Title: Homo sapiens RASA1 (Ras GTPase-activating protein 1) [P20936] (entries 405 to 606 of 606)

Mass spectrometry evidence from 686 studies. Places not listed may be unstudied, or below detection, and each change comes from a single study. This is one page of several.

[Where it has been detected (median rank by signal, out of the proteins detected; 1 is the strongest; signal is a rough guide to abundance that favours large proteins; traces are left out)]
  LS1034 cells | no. 4200 of 7900 (1 study)
  RC-K8 cells | no. 4200 of 7800 (1 study)
  HaCaT cells (Homo sapiens with Human alphaherpesvirus 1) | no. 3600 of 5800 (1 study)
  SW480 cells | no. 4500 of 8500 (2 studies, 3500 to 5400)
  kidney | no. 3900 of 6400 (1 study)
  QBI-293 cells | no. 4000 of 7000 (1 study)
  UT-7 cells | no. 3700 of 5900 (1 study)
  pancreatic neuroendocrine neoplasm | no. 4000 of 7000 (1 study)
  PL-21 cells | no. 3700 of 5700 (1 study)
  peripheral blood leukemia cells | no. 3700 of 5600 (1 study)
  HAP1 cells | no. 4200 of 7400 (6 studies, 3000 to 4800)
  iPSC-derived cardiomyocytes | no. 4000 of 6500 (3 studies, 3200 to 4100)
  OPM-2 cells | no. 4400 of 8100 (1 study)
  22Rv1 cells | no. 3900 of 6300 (2 studies, 3400 to 4400)
  DLD-1 cells | no. 4700 of 8900 (3 studies, 1100 to 4800)
  naive T cells | no. 3600 of 5400 (1 study)
  ME-1 cells | no. 3800 of 5800 (1 study)
  cardiac organoids | no. 4000 of 6600 (1 study)
  colorectal tumor | no. 5000 of 10000 (1 study)
  KBM-7 cells | no. 4300 of 7500 (1 study)
  KYSE-270 cells | no. 4600 of 8300 (1 study)
  ovarian tumor | no. 4300 of 7300 (3 studies, 3300 to 4500)
  MV4-11 cells | no. 4500 of 8100 (2 studies, 4500 to 4600)
  EOL-1 cells | no. 3900 of 5900 (1 study)
  lymphoma cell lines | no. 4900 of 9100 (1 study)
  choroid plexus organoids | no. 4100 of 6300 (1 study)
  ovarian clear cell carcinoma cells | no. 4000 of 6100 (1 study)
  OCI-AML2 cells | no. 4000 of 6100 (1 study)
  VCaP cells | no. 4500 of 7100 (1 study)
  OCI-AML5 cells | no. 4100 of 5900 (1 study)
  differentiated neural progenitor cells | no. 4100 of 5900 (1 study)
  LP-1 cells | no. 4800 of 8100 (1 study)
  leukemic stem/progenitor cells | no. 4800 of 7800 (1 study)
  Huh7 cells | no. 4900 of 8200 (5 studies, 4200 to 5100)
  kidney cortex | no. 4300 of 6200 (1 study)
  HEK293 Flp-In cells | no. 5000 of 8400 (1 study)
  exocrine pancreas | no. 4500 of 6700 (1 study)
  BE(2)-C cells | no. 4800 of 7400 (1 study)
  Flp-In 293 cells | no. 4900 of 7700 (1 study)
  CD34+ hematopoietic stem/progenitor cells | no. 4700 of 7000 (1 study)
  Flp-In T-REx 293 cells | no. 5300 of 8300 (1 study)
  Huh7 cells (Homo sapiens with Severe acute respiratory syndrome coronavirus 2) | no. 5100 of 7600 (1 study)
  293T cells | no. 5200 of 7600 (1 study)
  293T cells (Homo sapiens with Severe acute respiratory syndrome coronavirus 2) | no. 5200 of 7600 (1 study)
  Merkel cell carcinoma xenograft tumor (Homo sapiens with Mus musculus) | no. 6200 of 11000 (1 study)
  T-REx-293 cells | no. 5800 of 8900 (1 study)
  head and neck squamous cell carcinoma tumor | no. 6000 of 9200 (1 study)

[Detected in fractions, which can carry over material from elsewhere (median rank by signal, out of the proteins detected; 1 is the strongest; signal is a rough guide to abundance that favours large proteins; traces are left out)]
  placenta, extracellular matrix | no. 170 of 1100 (1 study)
  MDA-MB-231 cells, sheddome supernatant | no. 400 of 2100 (1 study)
  fibroblasts, cytosol | no. 780 of 6100 (1 study)
  fibroblasts, cytosol (Homo sapiens with Murine respirovirus) | no. 790 of 5900 (1 study)
  fetal cortex cerebroids, insoluble extracellular matrix fraction | no. 690 of 2500 (1 study)
  blood plasma, depleted of abundant proteins | no. 950 of 3900 (2 studies, 660 to 1200)
  plasma cells, cell surface | no. 900 of 3500 (1 study)
  IMR-90 cells, insoluble fraction | no. 1600 of 7300 (1 study)
  fibroblasts, organelles (Homo sapiens with Murine respirovirus) | no. 1700 of 6700 (1 study)
  foreskin fibroblasts, cytoplasm | no. 1600 of 5900 (1 study)
  fibroblasts, organelles | no. 1800 of 6700 (1 study)

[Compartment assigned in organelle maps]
  cytosol | HEK293 cells, SGBS preadipocytes, A549 cells

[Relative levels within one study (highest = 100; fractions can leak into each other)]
  biliary tract cancer cell lines 100, thyroid cancer cells 87, kidney cancer cell lines 54, pleura cancer cell lines 51, down to endometrium cancer cell lines 21
  BT-549 cells 100, HCC1937 cells 67, HCC70 cells 57, HCC1187 cells 55, down to SK-BR-3 cells 44
  MDA-MB-231 cells 100, BT-549 cells 69, SUM185PE cells 51, HCC2157 cells 44, down to HCC1937 cells 36
  foreskin fibroblasts 100, embryoid bodies 59, induced pluripotent stem cells 41
  RKO cells 100, HT-29 cells 94, induced pluripotent stem cells 55
  foreskin fibroblasts 100, embryoid bodies 70, embryonic stem cells 46
  ACHN cells 100, A-498 cells 8
  MOLM-13 cells 100, OCI-AML3 cells 94, MM6 cells 77, SIG-M5 cells 73, down to KG-1 cells 10
  TMD5 cells 100, TALL-104 cells 78, CCRF-SB cells 77, LC4-1 cells 76, down to MOLT-17 cells 35
  SU.86.86 cells 100, COR-L24 cells 25, TT cells 20, KYSE-270 cells 14
  SK-N-AS cells 100, CAL-33 cells 51, Jurkat cells 23, HEK293T cells 12
  RPE1 cells 100, U2OS cells 56, HCT116 cells 38, HEK293T cells 33
  SNU-387 cells 100, SNU-182 cells 20, HLE cells 11, HLF cells 9, down to HuH-6 cells 3
  BLM cells 100, NCI-H1975 cells 93, SK-MEL-147 cells 92, LPS141 cells 90, down to K562 cells 31
  Panc 10.05 cells 100, SW1990 cells 43, HPAC cells 32, AsPC-1 cells 19, down to MIA PaCa-2 cells 12
  SNU-387 cells 100, SNU-182 cells 20, HLE cells 11, PH5CH-LTm cells 11, down to Huh-6 cells 3
  NCI-H1975 cells culture medium 100, NCI-H1437 cells culture medium 46, NCI-H23 cells culture medium 37
  SK-OV-3 cells 100, ES-2 cells 80, OVSAHO cells 53, JHOC-5 cells 51, down to KURAMOCHI cells 18
  fractions of neural stem cells: cytosol 100, whole 86, nucleus 31
  NOMO-1 cells 100, MOLM-16 cells 45, K562 cells 45
  MDA-MB-231 cells 100, BT-549 cells 72, MCF10A cells 40
  fractions of MDA-MB-231 cells: small extracellular vesicles 100, motile vesicles 95, blebbisomes 92, large extracellular vesicles 46

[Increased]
  human acute myeloid leukaemia cells; TGS1 knockdown vs control shRNA: 1.7× (n=3)
  primary normal human bronchial epithelial cells (NHBE) grown in culture; SARS-CoV infection vs mock, both vehicle-treated: 1.6× (n=6)
  primary normal human bronchial epithelial cells (NHBE) grown in culture; SARS-CoV-2 infection vs mock, both vehicle-treated: 1.6× (n=6)
  human BT-549 breast cancer cells vs human MCF-10A breast epithelial cells; BT-549 triple-negative breast cancer cells vs non-tumorigenic MCF-10A cells: 1.8× (n=9)
  human Calu-3 cells; SARS-CoV-2 infection (24 h) vs mock: 1.6× (n=3)
  10-week cortical organoids differentiated from human induced pluripotent stem cells vs human induced pluripotent stem cells (UCLiOO017-A-1 line); cortical organoids (BrainPhys medium) vs undifferentiated iPSCs: 1.5× (n=3)
  cultured human cells; FBL knockdown vs scrambled control, 48 h: 1.3× (n=3)
  cultured human cells; FBL knockdown vs scrambled control, 96 h: 1.4× (n=3)
  human neural stem cells differentiated in culture for 14 days vs human neural stem cells in culture; 14 days of differentiation (PBS) vs undifferentiated: 1.5× (n=3)
  human DU145 prostate cancer cells; menadione vs untreated: 1.6× (n=4)
  embryoid bodies differentiated from human hi12 iPSCs vs human hi12 induced pluripotent stem cells; embryoid bodies vs iPSCs: 1.4× (n=3)
  embryoid bodies differentiated from human HS980 embryonic stem cells vs human HS980 embryonic stem cells; embryoid body differentiation vs undifferentiated stem cells: 1.5× (n=3)
  human HCCLM3 hepatocellular carcinoma cells; TGFB1 (10 ng/mL, 48 h) vs untreated: 1.8× (n=3)
  CD34-positive hematopoietic stem cells from mobilized peripheral blood of healthy donors, expanded in vitro; 14 days on 3D PDMS scaffolds vs day 0: 2.2× (n=4)
  human HT-1080 cells; PSTK knockout vs wild type: 2.8× (n=5)
  human HT-1080 cells; PSTK knockout vs wild type, both treated with BSO: 3× (n=5)
  human hiPSC-derived Ngn2-induced neurons vs human hiPSCs; Ngn2-induced neurons (18 days) vs hiPSCs: 2.1× (n=2)
  H9 human embryonic stem cells differentiating into induced neurons by NGN2 induction; day 6 vs day 0 of neuronal differentiation: 1.4× (n=2)
  H9 human embryonic stem cells differentiating into induced neurons by NGN2 induction; day 8 vs day 0 of neuronal differentiation: 1.6× (n=2)
  H9 human embryonic stem cells differentiating into induced neurons by NGN2 induction; day 10 vs day 0 of neuronal differentiation: 1.5× (n=2)
  H9 human embryonic stem cells differentiating into induced neurons by NGN2 induction; day 12 vs day 0 of neuronal differentiation: 1.6× (n=2)
  human iPSC-derived cells carrying doxycycline-inducible NGN2, cultured feeder-free; day 7 of neuronal induction vs undifferentiated iPSCs: 3.1× (n=3)
  human iPSC-derived cells carrying doxycycline-inducible NGN2, cultured feeder-free; day 14 of neuronal induction vs undifferentiated iPSCs: 3.2× (n=3)
  human iPSC-derived endothelial cells vs human induced pluripotent stem cells; iPSC-derived endothelial cells (day 21) vs undifferentiated iPSCs: 2.7× (n=3)
  human induced pluripotent stem cells differentiated into keratinocytes in culture; day 17 of differentiation vs day 0: 1.7× (n=5)
  human KOLF2.1J iPSCs differentiated into neurons in culture; day 7 of neuronal differentiation vs undifferentiated iPSCs: 1.9× (n=5)
  human KOLF2.1J iPSCs differentiated into neurons in culture; day 10 of neuronal differentiation vs undifferentiated iPSCs: 2.2× (n=5)
  human KOLF2.1J iPSCs differentiated into neurons in culture; day 14 of neuronal differentiation vs undifferentiated iPSCs: 2× (n=5)
  human KOLF2.1J iPSCs differentiated into neurons in culture; day 21 of neuronal differentiation vs undifferentiated iPSCs: 2× (n=5)
  human KOLF2.1J iPSCs differentiated into neurons in culture; day 28 of neuronal differentiation vs undifferentiated iPSCs: 1.8× (n=5)
  human K029A melanoma cells; pitavastatin (24 h) vs DMSO, in BRAF-inhibitor resistant cells: 1.3× (n=3)
  human K029A melanoma cells; chronic BRAF-inhibitor resistant vs parental, both DMSO-treated: 1.8× (n=3)
  chronically BRAF-inhibitor adapted human K029A melanoma cells; pitavastatin (24 h) vs DMSO, in LacZ-expressing cells: 1.3× (n=3)
  human K562 cells with SNORD91A gene inactivated; PMA vs untreated, in SNORD91A-inactivated cells: quantified only in SNORD91A KO PMA (n=4)
  liver tissue from patients with hepatocellular carcinoma; hepatocellular carcinoma tumor vs adjacent non-tumor tissue: 2.7× (n=124)
  human LUHMES cells differentiated towards neurons in culture; day 15 of differentiation vs day 0, wild type: 2.5× (n=3)
  human MCF10A cells; TGF-β1 (10 days) vs untreated: 1.4× (n=2)
  human MDA-MB-231 breast cancer cells vs human MCF-10A breast epithelial cells; MDA-MB-231 triple-negative breast cancer cells vs non-tumorigenic MCF-10A cells: 2.4× (n=9)
  human MDA-MB-231 triple-negative breast cancer cells; radioresistant vs parental (radiosensitive): 1.7× (n=3)
  human MO3.13 oligodendroglial cell line; PMA (96 h) vs untreated: 2.3× (n=3)
  human MO3.13 oligodendroglial cell line; PMA vs untreated: 2.3× (n=3)
  human NCI-H1975 lung carcinoma cells; TGF-beta (24 h) vs unstimulated: 1.5× (n=3)
  human OCI-Ly18 diffuse large B cell lymphoma cells; DOT1L inhibitor plus EZH2 inhibitor vs DMSO: 1.6× (n=4)
  human OCI-Ly8 diffuse large B cell lymphoma cells; DOT1L inhibitor plus EZH2 inhibitor vs DMSO: 1.6× (n=4)
  human PC3 prostate cancer cells vs human RWPE-1 benign prostate epithelial cells; PC3 prostate cancer cells vs benign RWPE-1 cells, both in MEM: 2× (n=3)
  human RD-ES Ewing sarcoma cells with doxycycline-inducible EWSR1-FLI1 shRNA; doxycycline-induced EWSR1-FLI1 knockdown vs untreated: 1.7× (n=3)
  human ReNcell neural stem cells differentiated into neurons; day 8 vs day 0 of neuronal induction, 2D culture: 1.5× (n=2)
  human ReNcell neural stem cells differentiated into neurons; day 18 vs day 0 of neuronal induction, 2D culture: 1.4× (n=2)
  human ReNcell neural stem cells differentiated into neurons; day 8 vs day 0 of neuronal induction, 3D culture: 1.3× (n=2)
  human ReNcell neural stem cells differentiated into neurons; day 18 vs day 0 of neuronal induction, 3D culture: 1.4× (n=2)
  human SH-SY5Y neuroblastoma cells; differentiated vs undifferentiated, wild type: 1.6× (n=3)
  human SW620 colorectal adenocarcinoma cells vs human SW480 colorectal adenocarcinoma cells; SW620 vs SW480 cells: 1.4× (n=3)
  PMA-differentiated human THP-1 macrophages vs human THP-1 cells; PMA-differentiated M0 macrophages vs undifferentiated THP-1 monocytes: 1.8× (n=3)
  human naive pluripotent stem cells differentiated in 2D culture toward trophectoderm; 2% DMSO vs N2B27 medium without DMSO: 1.5×
  human U1 promonocytic cells latently infected with HIV-1; prostratin vs untreated: 1.9× (n=3)
  human U937 promonocytic cells; prostratin vs untreated: 1.7× (n=3)
  human UM-Chor1 chordoma cells expressing Cas9; TBXT-inhibiting DARPin D4 vs control DARPin E3_5, both with non-targeting sgRNA: 1.5× (n=3)
  human UM-Chor1 chordoma cells expressing Cas9; TBXT-inhibiting DARPin D4 vs control DARPin E3_5, both with IGFBP3 knockout: 1.6× (n=3)

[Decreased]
  human A1847 ovarian cancer cells; thalidomide-degrader-resistant vs parental: 2.3× (n=4)
  human A375 melanoma cells; gemcitabine (20 nM, 24 h) vs untreated: 1.5× (n=3)
  human ASC/TERT1 adipose-derived mesenchymal stem cells carrying an empty vector; osteogenic induction for 14 days vs growth medium (day 0), mock control cells: 2.4× (n=3)
  human ASC/TERT1 adipose-derived mesenchymal stem cells carrying a control shRNA vector; osteogenic induction for 14 days vs growth medium (day 0), control shRNA cells: 2.4× (n=3)
  cultured human cells; STM METTL3 inhibitor vs DMSO: 1.5× (n=4)
  normal human dermal fibroblasts cultured in vitro; conversion into adipocyte-like cells vs non-converted fibroblasts: 4.6× (n=6)
  adipocytes differentiated in culture from stromal vascular fraction cells of human subcutaneous adipose tissue; rosiglitazone vs solvent control: 1.9× (n=7)
  human HCC827 lung adenocarcinoma cells; gefitinib-resistant HCC827/GR vs parental HCC827: 2.4× (n=3)
  human HFF-1 foreskin fibroblasts; HCMV infection (72 h) vs mock, in wild-type cells: 1.7× (n=4)
  human induced pluripotent stem cells 201B7 vs human dermal fibroblasts HDF1388 in culture; iPSC 201B7 vs parental dermal fibroblasts: 1.6× (n=3)
  macrophages differentiated from human induced pluripotent stem cells; IFNγ plus LPS (48 h) vs untreated: 1.7× (n=3)
  macrophages differentiated from human induced pluripotent stem cells; IL-4 (48 h) vs untreated: 1.5× (n=3)
  human Ff-I01 iPSCs differentiated into hepatocyte-like cells in 2D culture; day 13 of differentiation vs day 0 iPSCs: 1.5× (n=3)
  human Ff-I01 iPSCs differentiated into hepatocyte-like cells in 2D culture; day 17 of differentiation vs day 0 iPSCs: 2.1× (n=2)
  human K029A melanoma cells; pitavastatin plus GGPP vs pitavastatin alone, in BRAF-inhibitor resistant cells: 1.3× (n=3)
  extracellular vesicles secreted by human MOLM-14 acute myeloid leukemia cells; 100 nM crenolanib vs DMSO control: 1.4× (n=3)
  extracellular vesicles secreted by human MOLM-14 acute myeloid leukemia cells; 10 nM crenolanib plus 50 nM HPI-1 vs DMSO control: 1.4× (n=3)
  primary human myotubes differentiated in culture from skeletal muscle myoblasts in serum-free medium; day 10 vs day 1 of differentiation, with IGF1: 1.5× (n=4)
  human PaTu-8902 pancreatic cancer cells; 5 uM brequinar (24 h) vs DMSO: 1.4× (n=3)
  human PaTu-8988T pancreatic cancer cells; 5 uM brequinar (24 h) vs DMSO: 1.4× (n=3)
  human RPTEC/TERT1 renal proximal tubular epithelial cells; FLCN knockout vs FLCN wild-type: 2.2× (n=3)
  in vitro differentiated human SGBS adipocytes; rosiglitazone vs DMSO (8 days): 1.6× (n=3)
  human SK-N-BE2 neuroblastoma cells expressing Cas9; MPP8 knockout vs non-targeting control: 1.5× (n=3)
  human U251 glioblastoma cells; 10 µM L41 (72 h) vs untreated: 1.8× (n=3)
  human WERI-RB1 retinoblastoma cells; etoposide-resistant WERI-ETOR vs parental WERI-RB1: 1.6× (n=5)

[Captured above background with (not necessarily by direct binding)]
  streptavidin pull-downs of biotinylated proteins from human T-REx Flp-In HEK293 cells expressing Flag-miniTurbo; miniTurbo-NEDD4-1 proximity labeling vs miniTurbo alone: 8× (n=2)
  streptavidin BioID pull-downs from human LX-2 hepatic stellate cells; BirA-YAP pull-down vs BirA empty: 3.7× (n=3)
  streptavidin BioID pull-downs from human LX-2 hepatic stellate cells; BirA-TAZ pull-down vs BirA empty: 2× (n=3)
  pull-downs from a mixed lysate of human Jurkat, MCF-7, MV4-11 and SK-N-BE2 cells; DDR1 pY484 phosphopeptide pull-down vs blocked beads: 120× (n=14, technical repeats)
  streptavidin pull-downs of biotinylated proteins from human MRC-5/hTERT lung fibroblasts expressing TurboID fusions; IFNAR2-TurboID vs Lyn11-GFP-TurboID, no IFN-α2: quantified only in IFNAR2 0 min (n=3)
  streptavidin pull-downs of biotinylated proteins from human MRC-5/hTERT lung fibroblasts expressing TurboID fusions; IFNAR2-TurboID vs Lyn11-GFP-TurboID, both with IFN-α2 for 20 min: quantified only in IFNAR2 20 min (n=3)

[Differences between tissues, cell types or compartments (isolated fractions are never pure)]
  Homo sapiens; primary adipocytes vs stromal vascular fraction: 2.5× higher (n=7)
  Homo sapiens CD4+ T cells; nucleus vs cytosol, resting cells: 3.5× lower (n=3)
  Homo sapiens CD4+ T cells; membrane/organelle fraction vs cytosol, resting cells: 2.8× lower (n=3)
  cortical brain tissue of healthy adult humans; isolated cerebral vessels vs bulk cortical tissue: 5.7× lower (n=4)
  Homo sapiens; cultured fibroblasts vs cultured keratinocytes: 2.3× higher (n=5)
  conditioned medium of human DiFi colorectal cancer cells; exomeres vs extracellular vesicle pellet, 2D culture: quantified only in EV pellet 2D (n=3)
  conditioned medium of human DiFi colorectal cancer cells; supermeres vs extracellular vesicle pellet, 2D culture: quantified only in EV pellet 2D (n=3)
  Homo sapiens; fibroblasts vs iPSCs: 2.3× higher (n=3)
  Homo sapiens; foreskin fibroblasts vs H9 embryonic stem cells: 1.7× higher (n=3)
  Homo sapiens; foreskin fibroblasts vs HS980 embryonic stem cells: 2.2× higher (n=3)
  Homo sapiens foreskin fibroblasts; nuclear vs cytoplasmic fraction, mock-infected: 11× lower (n=3)
  Homo sapiens; hepatic stellate cells vs hepatocytes: quantified only in Stellate cells (n=3)
  Homo sapiens; HepG2 cells vs PH5CH hepatocytes: 1.6× lower (n=3)
  Homo sapiens; HT-29 cells vs iPSCs: 1.7× higher (n=3)
  Homo sapiens; HUVECs vs iPSCs: 2.3× higher (n=3)
  Homo sapiens; hiPS cells vs HEK293 cells, both carrying inducible KRAB-dCas9: 2.4× higher (n=3)
  Homo sapiens iPSC-derived cortical neurons; neurites vs somata, wild-type ZNF804A: 1.7× higher (n=5)
  extracellular vesicles from conditioned medium of human Jurkat cells; 100,000 g pellet vs 10,000 g pellet: 2.1× higher (n=3)
  human neural stem cells; nucleus vs whole cell input: 2.4× lower (n=4)
  human neural stem cells; nucleus vs cytosol: 3× lower (n=4)
  Homo sapiens; RKO cells vs iPSCs: 1.8× higher (n=3)
  Homo sapiens; fibroblast-like synoviocytes vs mesenchymal stromal cells: 1.9× lower (n=5)
  Homo sapiens trophectoderm stem cells; extracellular vesicles vs whole cell lysate: 2.1× higher (n=6)
  Homo sapiens; whole adipose tissue vs stromal vascular fraction: 1.6× higher (n=7)

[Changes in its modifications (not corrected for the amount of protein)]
  S831 phosphorylation (P20936): human NCI-H358 lung cancer cells; MRTX1257 (72 h) vs DMSO: 2.3× lower (n=4)
  S831 phosphorylation (P20936): human OVCAR5 ovarian cancer cells; cisplatin for 24 h vs untreated, V5-CT45 cells: 2.6× lower (n=4)
  T462 phosphorylation (P20936): human HaCaT cells; 10% serum (10 min) vs untreated: 2.4× higher (n=4)
  Y389 phosphotyrosine (P20936): orthotopic xenograft tumours of human HPAF-II pancreatic cancer cells in NSG mice; ETC-159 (56 h) vs vehicle: 1.7× higher (n=5)
  Y460 phosphorylation (P20936): human SW620 colorectal carcinoma cells; regorafenib, selumetinib, vemurafenib and GDC-0994 combination vs vehicle: 4.2× lower (n=2)
  Y460 tyrosine phosphorylation (P20936): human TMD8 B-cell lymphoma cells expressing analog-sensitive CSK-T266G; 3-IB-PP1 (15 min) vs DMSO: 4.2× higher (n=2)
  Y460 tyrosine phosphorylation (P20936): human TMD8 B-cell lymphoma cells expressing analog-sensitive CSK-T266G; 3-IB-PP1 (120 min) vs DMSO: 2.8× higher (n=2)
  Y952 phosphotyrosine (P20936): washed blood platelets from healthy adult volunteers; CRP-XL (10 µg/ml, 5 min) vs resting: 1.5× lower (n=5)